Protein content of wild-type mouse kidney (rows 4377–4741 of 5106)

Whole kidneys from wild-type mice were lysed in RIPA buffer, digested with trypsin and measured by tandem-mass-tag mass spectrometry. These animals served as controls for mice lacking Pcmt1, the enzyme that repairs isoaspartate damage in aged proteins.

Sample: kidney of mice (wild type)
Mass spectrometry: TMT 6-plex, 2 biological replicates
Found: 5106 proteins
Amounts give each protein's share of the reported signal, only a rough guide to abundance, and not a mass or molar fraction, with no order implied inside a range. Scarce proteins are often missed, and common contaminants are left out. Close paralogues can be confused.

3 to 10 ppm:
Agt; Akap7; Arid1b; Ash2l; Bcar3; Bin3; Capn7; Ccdc102a; Cdadc1.
Cdh2; Cdhr5; Chlsn; Cmc1; Col18a1; Cpne2; Cracd; Ctnna2; Cyria.
Dctpp1; Dcun1d2; Ddr1; Dennd2b; Dennd6a; Dlg4; Dusp22; Efnb2; Egln1.
Entpd4; Ercc3; Evc; Fam120c; Flnc; Git2; Gtf3c4; H2ac21; Hbb-b2.
Ifi204; Ift140; Kank3; Kif12; Kpna2; Lzts3; Mapk12; Mapk8; Mapkap1.
Mcrip2; Mettl1; Miga2; Mnat1; Mpdz; Mprip; Mrpl30; Mrto4; Mta3.
Mtm1; Mtmr3; Mtmr6; Mycbp2; Myo9a; Nectin1; Nfx1; Nol6; Ntmt1.
Nudt3; Olfml3; Pank3; Pcnt; Pdk4; Pdzk1ip1; Phlda2; Plau; Pno1.
Polr2h; Prkcb; Prph; Ptger3; Rbm27; Riok1; Rnf170; Rsl1d1; Rtf1.
Scrn1; Septin14; Sh3d19; Shank3; Smc2; Smg1; Srcin1; Syf2; Tbc1d2.
Tbk1; Tesk2; Thtpa; Tmem106b; Tmem9b; Tmf1; Trdmt1; Trp53i11; Tubgcp2.
Zc2hc1a; Zc3h18; Zc3hc1.

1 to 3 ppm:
Abcb1a; Actr6; Adamtsl4; Adipor1; Afm; Agpat4; Agpat5; Agrn; Ahctf1; Akt1; Anapc1; Apbb2; Arf3; Arhgef37; Arih2; Ark2n.
Armc8; Atp1a3; Atpsckmt; Axl; Babam2; Bad; Bcas3; Bcr; Bloc1s3; Bltp2; Bmp2k; Brd7; Bysl; C1qb; C1rl; C2cd5.
Camk1d; Camlg; Ccdc50; Cdk4; Cdkn2aip; Celsr1; Cep131; Cfap36; Chd1l; Clasp1; Clcn2; Cluap1; Cmtm4; Cops7b; Ctcfl; Ctnnd2.
Daam2; Dclk1; Ddx24; Ddx3y; Dffa; Dgkz; Dhdds; Dis3l; Dnajb9; Dnajc16; Dnajc28; Dock4; Dph2; Dph7; Dtnb; Dtnbp1.
Dus2; Dync2li1; Ecm1; Eif2ak2; Eif2ak3; Eloa; Endod1; Entpd2; Ep400; Epb41l3; Epha3; Eral1; Ergic3; Ero1b; Evl; Exosc1.
Exosc4; F8a1; Fbxo3; Fcgr2; Fem1al; Fgd5; Fhip1b; Fntb; Gas6; Gbp3; Gle1; Gnb5; Golim4; Golph3l; Gpc4; Gtf2e2.
Gtpbp3; Gtpbp8; H1-3; H3c1; Habp4; Hdac3; Hgh1; Ifitm3; Ift25; Igkc; Impact; IntS13; Ints2; Ip6k1; Irf6; Itpr1.
Jagn1; Jchain; Josd2; Kif13a; Kif2a; Kmt2b; Kpna1; Kpna6; Lamtor3; Limd1; Lmbrd1; Lpl; Lrrc41; Ltn1; Magi1; Mcm3ap.
Mgat3; Mon1a; Mrfap1; Mrps26; Mterf2; Mturn; Mxra7; Nbeal2; Ncoa3; Nefl; Nefm; Nfkb2; Nkap; Nle1; Nop14; Nr2f2.
Nrp2; Nudt16; Nvl; Oas1a; Oxr1; P2rx7; Parp12; Parp9; Pcm1; Pde8a; Peds1; Pex16; Phka2; Pign; Pip5k1c; Pkd2.
Plpp6; Pold1; Pold2; Polg; Ppil2; Prkg1; Psen1; Psme4; Ptcd1; Ptprt; Q8CCC3 (Uncharacterized protein C12orf56 homolog); Rab11fip2; Rab2b; Rac2; Ranbp10; Rap2c.
Rarres2; Rasal1; Raver1; Rb1; Rbm19; Rbm34; Rbm47; Rfc2; Rftn1; Rit1; Rmnd5a; Rnaseh2b; Rnf123; Rnf181; Rnf31; Rprd1a.
Rptor; Rrp9; Rsrc2; Saraf; Sbno1; Scel; Sdhaf1; Septin5; Setd1b; Sfr1; Sin3b; Sipa1; Slc12a6; Slc2a13; Slc4a10; Slc5a6.
Slc6a13; Slco3a1; Smarcd3; Smurf2; Sos1; Sp3; Srpk1; Stard3nl; Sypl2; Syvn1; Szt2; Taf6l; Tasor; Tdg; Thumpd2; Tmcc3.
Tmem119; Tmem143; Tmem59; Tmem70; Toe1; Tomm40l; Tp53bp1; Traf2; Trim47; Trio; Tsc22d3; Tsen54; Ttl; Tuba8; Tusc3; Tut7.
Ubr5; Ubxn2b; Unkl; Urgcp; Uros; Usp3; Vhl; Vma22; Vmp1; Vps33a; Vti1a; Wapl; Wdr41; Wdr43; Wdr45b; Wdr81.
Wdr82; Wnk1; Wwp2; Zc3h13; Znrf2; Zyg11b; Zyx.